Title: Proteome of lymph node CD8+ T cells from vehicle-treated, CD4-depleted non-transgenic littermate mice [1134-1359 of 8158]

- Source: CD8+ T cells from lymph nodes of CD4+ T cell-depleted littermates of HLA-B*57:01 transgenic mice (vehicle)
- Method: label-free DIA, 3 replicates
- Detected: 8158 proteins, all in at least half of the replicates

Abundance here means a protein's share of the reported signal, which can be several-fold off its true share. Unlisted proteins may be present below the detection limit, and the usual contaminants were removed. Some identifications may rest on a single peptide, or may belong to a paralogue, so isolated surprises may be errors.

- Tsr1 – Pre-rRNA-processing protein TSR1 homolog [Q5SWD9] — 66 ppm
- Usp7 – Ubiquitin carboxyl-terminal hydrolase 7 [Q6A4J8] — 66 ppm
- Ist1 – IST1 homolog [Q9CX00] — 66 ppm
- Ifi35 – Interferon-induced 35 kDa protein homolog [Q9D8C4] — 66 ppm
- Ado – 2-aminoethanethiol dioxygenase [Q6PDY2] — 66 ppm
- Ranbp3 – Ran-binding protein 3 [Q9CT10] — 66 ppm
- Hexb – Beta-hexosaminidase subunit beta [P20060] — 65 ppm
- Tecr – Very-long-chain enoyl-CoA reductase [Q9CY27] — 65 ppm
- Mtrex – Exosome RNA helicase MTR4 [Q9CZU3] — 65 ppm
- Itgb7 – Integrin beta-7 [P26011] — 65 ppm
- Adprh – ADP-ribosylhydrolase ARH1 [P54923] — 65 ppm
- Arid1a – AT-rich interactive domain-containing protein 1A [A2BH40] — 65 ppm
- Snx6 – Sorting nexin-6 [Q6P8X1] — 65 ppm
- Gk – Glycerol kinase [Q64516] — 65 ppm
- Ndufb9 – NADH dehydrogenase [ubiquinone] 1 beta subcomplex subunit 9 [Q9CQJ8] — 65 ppm
- Alg5 – Dolichyl-phosphate beta-glucosyltransferase [Q9DB25] — 65 ppm
- Agk – Acylglycerol kinase, mitochondrial [Q9ESW4] — 65 ppm
- Lrrfip1 – Leucine-rich repeat flightless-interacting protein 1 [Q3UZ39] — 65 ppm
- Thrap3 – Thyroid hormone receptor-associated protein 3 [Q569Z6] — 65 ppm
- Acot2 – Acyl-coenzyme A thioesterase 2, mitochondrial [Q9QYR9] — 64 ppm
- B4galnt1 – Beta-1,4 N-acetylgalactosaminyltransferase 1 [Q09200] — 64 ppm
- Pccb – Propionyl-CoA carboxylase beta chain, mitochondrial [Q99MN9] — 64 ppm
- Ndufa2 – NADH dehydrogenase [ubiquinone] 1 alpha subcomplex subunit 2 [Q9CQ75] — 64 ppm
- Cuta – Protein CutA [Q9CQ89] — 64 ppm
- Anxa2 – Annexin A2 [P07356] — 64 ppm
- Srsf4 – Serine/arginine-rich splicing factor 4 [Q8VE97] — 64 ppm
- Nrm – Nurim [Q8VC65] — 64 ppm
- Rpl10 – Large ribosomal subunit protein uL16 [Q6ZWV3] — 64 ppm
- Vps35 – Vacuolar protein sorting-associated protein 35 [Q9EQH3] — 64 ppm
- Ranbp2 – E3 SUMO-protein ligase RanBP2 [Q9ERU9] — 64 ppm
- Dad1 – Dolichyl-diphosphooligosaccharide--protein glycosyltransferase subunit DAD1 [P61804] — 64 ppm
- Cops8 – COP9 signalosome complex subunit 8 [Q8VBV7] — 64 ppm
- Prpf6 – Pre-mRNA-processing factor 6 [Q91YR7] — 64 ppm
- Wdr89 – WD repeat-containing protein 89 [Q9D0R9] — 64 ppm
- Cd6 – T-cell differentiation antigen CD6 [Q61003] — 64 ppm
- Stt3b – Dolichyl-diphosphooligosaccharide--protein glycosyltransferase subunit STT3B [Q3TDQ1] — 64 ppm
- Dnajc3 – DnaJ homolog subfamily C member 3 [Q91YW3] — 64 ppm
- Dpm1 – Dolichol-phosphate mannosyltransferase subunit 1 [O70152] — 64 ppm
- Cr1l – Complement component receptor 1-like protein [Q64735] — 64 ppm
- Plaa – Phospholipase A-2-activating protein [P27612] — 64 ppm
- Txnrd1 – Thioredoxin reductase 1, cytoplasmic [Q9JMH6] — 64 ppm
- Git2 – ARF GTPase-activating protein GIT2 [Q9JLQ2] — 64 ppm
- Paf1 – RNA polymerase II-associated factor 1 homolog [Q8K2T8] — 63 ppm
- Zfp646 – Zinc finger protein 646 [Q6NV66] — 63 ppm
- Ppp2r2a – Serine/threonine-protein phosphatase 2A 55 kDa regulatory subunit B alpha isoform [Q6P1F6] — 63 ppm
- Rps15 – Small ribosomal subunit protein uS19 [P62843] — 63 ppm
- Fyn – Tyrosine-protein kinase Fyn [P39688] — 63 ppm
- Ublcp1 – Ubiquitin-like domain-containing CTD phosphatase 1 [Q8BGR9] — 63 ppm
- Gbp6 – Guanylate-binding protein 6 [A0A0G2JDV3] — 63 ppm
- Rpf1 – Ribosome production factor 1 [Q7TND5] — 63 ppm
- Edf1 – Endothelial differentiation-related factor 1 [Q9JMG1] — 63 ppm
- Csnk1a1 – Casein kinase I isoform alpha [Q8BK63] — 63 ppm
- Arpp19 – cAMP-regulated phosphoprotein 19 [P56212] — 63 ppm
- Ppig – Peptidyl-prolyl cis-trans isomerase G [A2AR02] — 63 ppm
- Adh5 – Alcohol dehydrogenase class-3 [P28474] — 63 ppm
- Xrcc5 – X-ray repair cross-complementing protein 5 [P27641] — 63 ppm
- Nceh1 – Neutral cholesterol ester hydrolase 1 [Q8BLF1] — 63 ppm
- Fabp5 – Fatty acid-binding protein 5 [Q05816] — 62 ppm
- Hsd17b4 – Peroxisomal multifunctional enzyme type 2 [P51660] — 62 ppm
- Chtop – Chromatin target of PRMT1 protein [Q9CY57] — 62 ppm
- Ube2z – Ubiquitin-conjugating enzyme E2 Z [Q3UE37] — 62 ppm
- Bud31 – Protein BUD31 homolog [Q6PGH1] — 62 ppm
- Lpcat3 – Lysophospholipid acyltransferase 5 [Q91V01] — 62 ppm
- Dnajb1 – DnaJ homolog subfamily B member 1 [Q9QYJ3] — 62 ppm
- Ikzf3 – Zinc finger protein Aiolos [O08900] — 62 ppm
- Tomm40 – Mitochondrial import receptor subunit TOM40 homolog [Q9QYA2] — 62 ppm
- Decr1 – 2,4-dienoyl-CoA reductase [(3E)-enoyl-CoA-producing], mitochondrial [Q9CQ62] — 62 ppm
- Ociad1 – OCIA domain-containing protein 1 [Q9CRD0] — 62 ppm
- Pgm1 – Phosphoglucomutase-1 [Q9D0F9] — 62 ppm
- Arglu1 – Arginine and glutamate-rich protein 1 [Q3UL36] — 62 ppm
- Armc10 – Armadillo repeat-containing protein 10 [Q9D0L7] — 62 ppm
- Mcm3 – DNA replication licensing factor MCM3 [P25206] — 62 ppm
- Wdr43 – WD repeat-containing protein 43 [Q6ZQL4] — 62 ppm
- Mettl26 – Methyltransferase-like 26 [Q9DCS2] — 62 ppm
- Prkcb – Protein kinase C beta type [P68404] — 62 ppm
- Dlat – Dihydrolipoyllysine-residue acetyltransferase component of pyruvate dehydrogenase complex, mitochondrial [Q8BMF4] — 62 ppm
- Q9D937 – Uncharacterized protein C11orf98 homolog — 62 ppm
- Stk17b – Serine/threonine-protein kinase 17B [Q8BG48] — 61 ppm
- Pcbd2 – Pterin-4-alpha-carbinolamine dehydratase 2 [Q9CZL5] — 61 ppm
- Rsu1 – Ras suppressor protein 1 [Q01730] — 61 ppm
- Dpp3 – Dipeptidyl peptidase 3 [Q99KK7] — 61 ppm
- Rdx – Radixin [P26043] — 61 ppm
- Skic8 – Superkiller complex protein 8 [Q9ERF3] — 61 ppm
- Rps6ka3 – Ribosomal protein S6 kinase alpha-3 [P18654] — 61 ppm
- Stim1 – Stromal interaction molecule 1 [P70302] — 61 ppm
- Dr1 – Protein Dr1 [Q91WV0] — 61 ppm
- Acly – ATP-citrate synthase [Q91V92] — 61 ppm
- Cpsf3 – Cleavage and polyadenylation specificity factor subunit 3 [Q9QXK7] — 61 ppm
- Prkd2 – Serine/threonine-protein kinase D2 [Q8BZ03] — 61 ppm
- Akap13 – A-kinase anchor protein 13 [E9Q394] — 61 ppm
- Emb – Embigin [P21995] — 61 ppm
- Usp14 – Ubiquitin carboxyl-terminal hydrolase 14 [Q9JMA1] — 61 ppm
- Grpel1 – GrpE protein homolog 1, mitochondrial [Q99LP6] — 60 ppm
- Cbx5 – Chromobox protein homolog 5 [Q61686] — 60 ppm
- Nup133 – Nuclear pore complex protein Nup133 [Q8R0G9] — 60 ppm
- Nol6 – Nucleolar protein 6 [Q8R5K4] — 60 ppm
- Msh6 – DNA mismatch repair protein Msh6 [P54276] — 60 ppm
- Ddb1 – DNA damage-binding protein 1 [Q3U1J4] — 60 ppm
- Pip4k2b – Phosphatidylinositol 5-phosphate 4-kinase type-2 beta [Q80XI4] — 60 ppm
- Wars1 – Tryptophan--tRNA ligase, cytoplasmic [P32921] — 60 ppm
- Dhrs7 – Dehydrogenase/reductase SDR family member 7 [Q9CXR1] — 60 ppm
- Flii – Protein flightless-1 homolog [Q9JJ28] — 60 ppm
- Rap2b – Ras-related protein Rap-2b [P61226] — 60 ppm
- Ndufs6 – NADH dehydrogenase [ubiquinone] iron-sulfur protein 6, mitochondrial [P52503] — 59 ppm
- Rcsd1 – CapZ-interacting protein [Q3UZA1] — 59 ppm
- Dis3 – Exosome complex exonuclease RRP44 [Q9CSH3] — 59 ppm
- Oat – Ornithine aminotransferase, mitochondrial [P29758] — 59 ppm
- Acp1 – Low molecular weight phosphotyrosine protein phosphatase [Q9D358] — 59 ppm
- P4ha1 – Prolyl 4-hydroxylase subunit alpha-1 [Q60715] — 59 ppm
- Naca – Nascent polypeptide-associated complex subunit alpha, muscle-specific form [P70670] — 59 ppm
- Ppp2r5a – Serine/threonine-protein phosphatase 2A 56 kDa regulatory subunit alpha isoform [Q6PD03] — 59 ppm
- Lnpep – Leucyl-cystinyl aminopeptidase [Q8C129] — 59 ppm
- Hint2 – Adenosine 5'-monophosphoramidase HINT2 [Q9D0S9] — 59 ppm
- Acot7 – Cytosolic acyl coenzyme A thioester hydrolase [Q91V12] — 59 ppm
- Tbl1x – F-box-like/WD repeat-containing protein TBL1X [Q9QXE7] — 59 ppm
- Smarca5 – SWI/SNF-related matrix-associated actin-dependent regulator of chromatin subfamily A member 5 [Q91ZW3] — 59 ppm
- Cc2d1b – Coiled-coil and C2 domain-containing protein 1B [Q8BRN9] — 59 ppm
- Psmd9 – 26S proteasome non-ATPase regulatory subunit 9 [Q9CR00] — 59 ppm
- Eif1ax – Eukaryotic translation initiation factor 1A, X-chromosomal [Q8BMJ3] — 59 ppm
- Gtf2i – General transcription factor II-I [Q9ESZ8] — 59 ppm
- Iah1 – Isoamyl acetate-hydrolyzing esterase 1 homolog [Q9DB29] — 58 ppm
- Nasp – Nuclear autoantigenic sperm protein [Q99MD9] — 58 ppm
- Ppme1 – Protein phosphatase methylesterase 1 [Q8BVQ5] — 58 ppm
- Pitrm1 – Presequence protease, mitochondrial [Q8K411] — 58 ppm
- Sbds – Ribosome maturation protein SBDS [P70122] — 58 ppm
- Atp6v1a – V-type proton ATPase catalytic subunit A [P50516] — 58 ppm
- Nit1 – Deaminated glutathione amidase [Q8VDK1] — 58 ppm
- Pcmt1 – Protein-L-isoaspartate(D-aspartate) O-methyltransferase [P23506] — 58 ppm
- U2surp – U2 snRNP-associated SURP motif-containing protein [Q6NV83] — 58 ppm
- Stat5b – Signal transducer and activator of transcription 5B [P42232] — 58 ppm
- Ap2a2 – AP-2 complex subunit alpha-2 [P17427] — 58 ppm
- Rae1 – mRNA export factor [Q8C570] — 58 ppm
- Tmem109 – Voltage-gated monoatomic cation channel TMEM109 [Q3UBX0] — 58 ppm
- Tdrp – Testis development-related protein [Q8C5P7] — 58 ppm
- Ap1s2 – AP-1 complex subunit sigma-2 [Q9DB50] — 58 ppm
- Stat4 – Signal transducer and activator of transcription 4 [P42228] — 58 ppm
- Mapk14 – Mitogen-activated protein kinase 14 [P47811] — 58 ppm
- Kras – GTPase KRas [P32883] — 58 ppm
- Fam136a – Protein FAM136A [Q9CR98] — 58 ppm
- Nck1 – SH2/SH3 adapter protein Nck1 [Q99M51] — 58 ppm
- Nup93 – Nuclear pore complex protein Nup93 [Q8BJ71] — 58 ppm
- Rps17 – Small ribosomal subunit protein eS17 [P63276] — 58 ppm
- Bzw2 – eIF5-mimic protein 1 [Q91VK1] — 57 ppm
- Ripk2 – Receptor-interacting serine/threonine-protein kinase 2 [P58801] — 57 ppm
- Efhd2 – EF-hand domain-containing protein D2 [Q9D8Y0] — 57 ppm
- Yars1 – Tyrosine--tRNA ligase, cytoplasmic [Q91WQ3] — 57 ppm
- Seh1l – Nucleoporin SEH1 [Q8R2U0] — 57 ppm
- Dcaf1 – DDB1- and CUL4-associated factor 1 [Q80TR8] — 57 ppm
- Nup155 – Nuclear pore complex protein Nup155 [Q99P88] — 57 ppm
- Arf5 – ADP-ribosylation factor 5 [P84084] — 57 ppm
- Cops4 – COP9 signalosome complex subunit 4 [O88544] — 57 ppm
- Psmd4 – 26S proteasome non-ATPase regulatory subunit 4 [O35226] — 57 ppm
- Ikbkg – NF-kappa-B essential modulator [O88522] — 57 ppm
- Alkbh8 – tRNA (carboxymethyluridine(34)-5-O)-methyltransferase ALKBH8 [Q80Y20] — 57 ppm
- Pcif1 – mRNA (2'-O-methyladenosine-N(6)-)-methyltransferase [P59114] — 57 ppm
- Cst3 – Cystatin-C [P21460] — 57 ppm
- Ufl1 – E3 UFM1-protein ligase 1 [Q8CCJ3] — 56 ppm
- Psmd8 – 26S proteasome non-ATPase regulatory subunit 8 [Q9CX56] — 56 ppm
- Gbp7 – Guanylate-binding protein 7 [Q91Z40] — 56 ppm
- Arhgap30 – Rho GTPase-activating protein 30 [Q640N3] — 56 ppm
- Prpf31 – U4/U6 small nuclear ribonucleoprotein Prp31 [Q8CCF0] — 56 ppm
- Psmc3 – 26S proteasome regulatory subunit 6A [O88685] — 56 ppm
- Was – Actin nucleation-promoting factor WAS [P70315] — 56 ppm
- Rpl23a – Large ribosomal subunit protein uL23 [P62751] — 56 ppm
- Arl3 – ADP-ribosylation factor-like protein 3 [Q9WUL7] — 56 ppm
- H1-1 – Histone H1.1 [P43275] — 56 ppm
- Rasgrp2 – RAS guanyl-releasing protein 2 [Q9QUG9] — 56 ppm
- Tmed10 – Transmembrane emp24 domain-containing protein 10 [Q9D1D4] — 55 ppm
- Dock8 – Dedicator of cytokinesis protein 8 [Q8C147] — 55 ppm
- Casp8 – Caspase-8 [O89110] — 55 ppm
- Son – Protein SON [Q9QX47] — 55 ppm
- S100a10 – Protein S100-A10 [P08207] — 55 ppm
- RtcA – RNA 3'-terminal phosphate cyclase [Q9D7H3] — 55 ppm
- Bphl – Serine hydrolase BPHL [Q8R164] — 55 ppm
- Bles03 – UPF0696 protein C11orf68 homolog [Q8VD62] — 55 ppm
- Srprb – Signal recognition particle receptor subunit beta [P47758] — 55 ppm
- Nrf1 – Nuclear respiratory factor 1 [Q9WU00] — 55 ppm
- Sash3 – SAM and SH3 domain-containing protein 3 [Q8K352] — 55 ppm
- Polr2i – DNA-directed RNA polymerase II subunit RPB9 [P60898] — 55 ppm
- Smarce1 – SWI/SNF-related matrix-associated actin-dependent regulator of chromatin subfamily E member 1 [O54941] — 55 ppm
- Tmem11 – Transmembrane protein 11, mitochondrial [Q8BK08] — 55 ppm
- Pin1 – Peptidyl-prolyl cis-trans isomerase NIMA-interacting 1 [Q9QUR7] — 55 ppm
- Mars1 – Methionine--tRNA ligase, cytoplasmic [Q68FL6] — 55 ppm
- Gpd2 – Glycerol-3-phosphate dehydrogenase, mitochondrial [Q64521] — 55 ppm
- Znf593 – Zinc finger protein 593 [Q9DB42] — 55 ppm
- Ppif – Peptidyl-prolyl cis-trans isomerase F, mitochondrial [Q99KR7] — 55 ppm
- Ipcef1 – Interactor protein for cytohesin exchange factors 1 [Q5DU31] — 55 ppm
- Srsf9 – Serine/arginine-rich splicing factor 9 [Q9D0B0] — 55 ppm
- Vat1 – Synaptic vesicle membrane protein VAT-1 homolog [Q62465] — 55 ppm
- Rela – Transcription factor p65 [Q04207] — 55 ppm
- Ada – Adenosine deaminase [P03958] — 55 ppm
- Tbc1d10c – Carabin [Q8C9V1] — 55 ppm
- Fyb1 – FYN-binding protein 1 [O35601] — 55 ppm
- Chmp4b – Charged multivesicular body protein 4b [Q9D8B3] — 55 ppm
- Timm8b – Mitochondrial import inner membrane translocase subunit Tim8 B [P62077] — 54 ppm
- Nucb1 – Nucleobindin-1 [Q02819] — 54 ppm
- Pgam5 – Serine/threonine-protein phosphatase PGAM5, mitochondrial [Q8BX10] — 54 ppm
- Aldh2 – Aldehyde dehydrogenase, mitochondrial [P47738] — 54 ppm
- Tm9sf4 – Transmembrane 9 superfamily member 4 [Q8BH24] — 54 ppm
- Bag1 – BAG family molecular chaperone regulator 1 [Q60739] — 54 ppm
- Rbm22 – Pre-mRNA-splicing factor RBM22 [Q8BHS3] — 54 ppm
- Guf1 – Translation factor Guf1, mitochondrial [Q8C3X4] — 54 ppm
- Bcas2 – Pre-mRNA-splicing factor SPF27 [Q9D287] — 54 ppm
- Fam98b – Protein FAM98B [Q80VD1] — 54 ppm
- Cep104 – Centrosomal protein of 104 kDa [Q80V31] — 54 ppm
- Smarcb1 – SWI/SNF-related matrix-associated actin-dependent regulator of chromatin subfamily B member 1 [Q9Z0H3] — 54 ppm
- Vps26b – Vacuolar protein sorting-associated protein 26B [Q8C0E2] — 54 ppm
- Cstf3 – Cleavage stimulation factor subunit 3 [Q99LI7] — 54 ppm
- Nop10 – H/ACA ribonucleoprotein complex subunit 3 [Q9CQS2] — 54 ppm
- Madd – MAP kinase-activating death domain protein [Q80U28] — 54 ppm
- Atad3a – ATPase family AAA domain-containing protein 3A [Q925I1] — 54 ppm
- Cds2 – Phosphatidate cytidylyltransferase 2 [Q99L43] — 54 ppm
- Tmx4 – Thioredoxin-related transmembrane protein 4 [Q8C0L0] — 54 ppm
- Hba – Hemoglobin subunit alpha [P01942] — 54 ppm
- Hsd17b8 – (3R)-3-hydroxyacyl-CoA dehydrogenase [P50171] — 54 ppm
- Baz1b – Tyrosine-protein kinase BAZ1B [Q9Z277] — 54 ppm
- Ppp3cb – Serine/threonine-protein phosphatase 2B catalytic subunit beta isoform [P48453] — 54 ppm
- Cd48 – CD48 antigen [P18181] — 54 ppm
- Dnajc7 – DnaJ homolog subfamily C member 7 [Q9QYI3] — 54 ppm
- Mrps22 – Small ribosomal subunit protein mS22 [Q9CXW2] — 53 ppm
- Usp5 – Ubiquitin carboxyl-terminal hydrolase 5 [P56399] — 53 ppm
- Rhoh – Rho-related GTP-binding protein RhoH [Q9D3G9] — 53 ppm
- Ndufa10 – NADH dehydrogenase [ubiquinone] 1 alpha subcomplex subunit 10, mitochondrial [Q99LC3] — 53 ppm
- Ssr3 – Translocon-associated protein subunit gamma [Q9DCF9] — 53 ppm
- Ndufa6 – NADH dehydrogenase [ubiquinone] 1 alpha subcomplex subunit 6 [Q9CQZ5] — 53 ppm
- Ddi2 – Protein DDI1 homolog 2 [A2ADY9] — 53 ppm